Title: Fam114A FI01459p, Drosophila melanogaster [Q9VF39]

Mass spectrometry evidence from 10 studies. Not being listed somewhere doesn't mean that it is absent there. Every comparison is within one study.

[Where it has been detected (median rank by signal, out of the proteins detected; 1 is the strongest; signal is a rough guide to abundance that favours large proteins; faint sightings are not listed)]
- S2R+ cells — no. 1700 of 4200 (1 study)
- prepupa — no. 2400 of 6900 (1 study)
- testis — no. 2200 of 5700 (1 study)
- larva — no. 2400 of 5100 (2 studies, 2400 to 2500)
- head — no. 3300 of 5800 (2 studies, 3100 to 3500)

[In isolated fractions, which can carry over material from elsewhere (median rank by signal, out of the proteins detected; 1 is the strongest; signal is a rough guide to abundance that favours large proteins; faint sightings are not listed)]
- L2-4 cells, cytoplasm — no. 830 of 3300 (1 study)

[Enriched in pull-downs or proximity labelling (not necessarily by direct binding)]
- Golgi Mgat2-TurboID vs lacZ without TurboID — NeutrAvidin pull-downs of biotinylated proteins from fat body of Drosophila melanogaster larvae 6 h after wing imaginal disc ablation — 11x (n=3)
- cytosolic V5-TurboID vs lacZ without TurboID — NeutrAvidin pull-downs of biotinylated proteins from fat body of Drosophila melanogaster larvae 6 h after wing imaginal disc ablation — 90x (n=3)
- cytosolic V5-TurboID vs lacZ without TurboID — NeutrAvidin pull-downs of biotinylated proteins from fat body of Drosophila melanogaster larvae 0 h after wing imaginal disc ablation — 62x (n=3)
- cytosolic V5-TurboID vs lacZ without TurboID — NeutrAvidin pull-downs of biotinylated proteins from fat body of non-ablated Drosophila melanogaster larvae, sampled at the 0 h time point — quantified only in cytosolic V5-TurboID (n=3)
- active TurboID-Rab2 Q65L vs inactive TurboID-Rab2 S20N — streptavidin pull-downs of biotinylated proteins from flies with pan-neuronal expression of TurboID-Rab2 — 3.3x (n=4)
- Cmb:GFP with GFP nanobody-TurboID vs flies without Cmb:GFP — streptavidin pull-downs from testes lysates of Drosophila expressing GFP nanobody-TurboID — 2.5x (n=3)